## YLR413W, Cell membrane protein YLR413W in Saccharomyces cerevisiae

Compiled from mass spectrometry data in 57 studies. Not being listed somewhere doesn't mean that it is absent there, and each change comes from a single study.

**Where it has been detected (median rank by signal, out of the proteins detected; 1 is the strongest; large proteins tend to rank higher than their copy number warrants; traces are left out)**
- cultured cells; rank 1300 of 3300 (46 studies, middle half 960 to 1500)

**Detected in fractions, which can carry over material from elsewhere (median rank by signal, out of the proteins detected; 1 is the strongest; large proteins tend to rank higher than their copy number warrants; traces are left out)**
- cultured cells, ER membranes, Rtn1 immunoisolation; rank 190 of 2300 (1 study)
- cultured cells, vacuolar membrane; rank 240 of 2600 (1 study)
- cultured cells, ER membranes, Elo3 immunoisolation; rank 220 of 2100 (1 study)
- cultured cells, 12,000 g pellet; rank 470 of 3600 (1 study)
- cultured cells, 6,000 g pellet; rank 520 of 4000 (1 study)
- cultured cells, carbonate-washed membranes; rank 460 of 2900 (1 study)
- cultured cells, vacuoles; rank 400 of 2100 (1 study)
- cultured cells, insoluble fraction; rank 500 of 3000 (2 studies, 220 to 780)
- cultured cells, nucleus; rank 540 of 3400 (2 studies, 360 to 710)
- cultured cells, 1,000 g pellet; rank 620 of 3900 (1 study)
- cultured cells, 3,000 g pellet; rank 640 of 3900 (1 study)
- cultured cells, mitochondria; rank 700 of 3000 (1 study)
- cultured cells, 24,000 g pellet; rank 780 of 3400 (1 study)
- cultured cells, chromatin; rank 1200 of 4600 (1 study)

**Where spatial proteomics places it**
- plasma membrane; yeast cells

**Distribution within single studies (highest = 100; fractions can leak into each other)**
- fractions of cultured cells: carbonate-washed membranes 100, ER membranes, Rtn1 immunoisolation 76, crude membranes 42, whole 21
- fractions of cultured cells: 6,000 g pellet 100, 3,000 g pellet 87, 12,000 g pellet 85, 1,000 g pellet 83, down to 78,000 g pellet 2

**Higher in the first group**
- nitrogen limitation (C/N 50) vs carbon limitation, in Saccharomyces cerevisiae chemostat cultures at dilution rate 0.2 per hour: 1.7× (n=2)
- Hsf1 depletion with Msn2/Msn4 deletion vs wild type, at 42 °C for 60 min, in Saccharomyces cerevisiae cells: 5.5× (n=3)
- 30 min recovery vs YPE growth, wild type, in Saccharomyces cerevisiae cells: 10× (n=3)
- 2 h recovery vs YPE growth, wild type, in Saccharomyces cerevisiae cells: 38× (n=3)

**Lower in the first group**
- tunicamycin (4 h) vs untreated, in wild-type Saccharomyces cerevisiae cells grown in SCD medium: 8.2× (n=4)
- rpn4 deletion vs wild type, both untreated, in wild-type Saccharomyces cerevisiae cells grown in SCD medium: 2.4× (n=4)
- tunicamycin (4 h) vs untreated, in rpn4 deletion cells, in wild-type Saccharomyces cerevisiae cells grown in SCD medium: 4× (n=4)
- 42 °C for 30 min then recovery at 25 °C vs 25 °C, in soluble fraction of Saccharomyces cerevisiae cultures: 2.6× (n=3)
- Zeocin vs untreated, in wild-type cells, in chromatin fraction of alpha-factor G1-arrested Saccharomyces cerevisiae cells: 1.3× (n=3)
- 42 °C for 60 min vs 25 °C, wild type, in Saccharomyces cerevisiae cells: 3.8× (n=3)
- 42 °C for 60 min vs 25 °C, Hsf1-depleted Msn2/4-deleted cells, in Saccharomyces cerevisiae cells: 3.5× (n=3)
- 37 °C for 60 min vs 25 °C, Hsf1-depleted Msn2/4-deleted cells, in Saccharomyces cerevisiae cells: 3.2× (n=3)
- Hsf1 depletion with Msn2/Msn4 deletion vs wild type, at 37 °C for 60 min, in Saccharomyces cerevisiae cells: 2.1× (n=3)
- 41°C for 4 h vs 25°C, in wild-type, in Saccharomyces cerevisiae BY4741 cells grown in YPD: 3.9× (n=3)
- 2 h glycerol at 37°C vs glucose, wild type, in Saccharomyces cerevisiae BY4741 cells: 4.3× (n=4)
- desiccated and rehydrated soluble fraction vs total lysate, in clarified lysate of Saccharomyces cerevisiae BY4742 cells from log-phase culture: 2× (n=3)

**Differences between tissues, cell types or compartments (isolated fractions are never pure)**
- Elo3-isolated ER membranes vs whole cell lysate, in Saccharomyces cerevisiae cells expressing Elo3 bait grown in SCD complete medium: 8.8× higher (n=3)
- Rtn1-isolated ER membranes vs whole cell lysate, in Saccharomyces cerevisiae cells expressing Rtn1 bait grown in SCD complete medium: 10× higher (n=3)

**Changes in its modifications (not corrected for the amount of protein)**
- S652 phosphorylation (Q06689): 8 days of starvation vs exponential growth, both untreated, in Saccharomyces cerevisiae cells grown in SD medium: quantified only in exponential untreated (n=3)
- S652 phosphorylation (Q06689): heat shock vs exponential growth, both untreated, in Saccharomyces cerevisiae cells grown in SD medium: 1.7× lower (n=3)
- S654 phosphorylation (Q06689): 8 days of starvation vs exponential growth, both untreated, in Saccharomyces cerevisiae cells grown in SD medium: quantified only in exponential untreated (n=3)
- S654 phosphorylation (Q06689): heat shock vs exponential growth, both untreated, in Saccharomyces cerevisiae cells grown in SD medium: 1.6× lower (n=3)
- S654 phosphorylation (Q06689): starvation vs exponential growth, in Saccharomyces cerevisiae BY4741 cells: 38× lower (n=2)
- S657 phosphorylation (Q06689): 8 days of starvation vs exponential growth, both untreated, in Saccharomyces cerevisiae cells grown in SD medium: quantified only in exponential untreated (n=3)
- S657 phosphorylation (Q06689): starvation vs exponential growth, in Saccharomyces cerevisiae BY4741 cells: 38× lower (n=2)
- S665 phosphorylation (Q06689): 8 days of starvation vs exponential growth, both untreated, in Saccharomyces cerevisiae cells grown in SD medium: quantified only in exponential untreated (n=3)
- S665 phosphorylation (Q06689): heat shock vs exponential growth, both untreated, in Saccharomyces cerevisiae cells grown in SD medium: 2.9× lower (n=3)
- S665 phosphorylation (Q06689): starvation vs exponential growth, in Saccharomyces cerevisiae BY4741 cells: 45× lower (n=2)
- T655 phosphorylation (Q06689): starvation vs exponential growth, in Saccharomyces cerevisiae BY4741 cells: quantified only in Exponential (n=2)
- T656 phosphorylation (Q06689): rapamycin for 1 h vs untreated, in npr1 deletion cells, in Saccharomyces cerevisiae cells grown in synthetic dextrose complete medium: 2.2× lower (n=3)
- T656 phosphorylation (Q06689): nitrogen starvation vs exponential growth, wild type, in Saccharomyces cerevisiae wild-type cells grown in synthetic dextrose complete medium: 1.6× lower (n=6)